Glycine max LOC100776347 – GH18 domain-containing protein [I1JKM1]

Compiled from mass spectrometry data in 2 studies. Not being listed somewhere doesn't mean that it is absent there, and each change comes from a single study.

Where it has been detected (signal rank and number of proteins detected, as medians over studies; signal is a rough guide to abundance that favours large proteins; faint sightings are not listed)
• root: #1200 of 5500 (1 study)
• radicle: #1400 of 3100 (1 study)

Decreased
• 50 mM CaCl2 vs water [radicles of germinating soybean seeds]: 4.3× (n=3)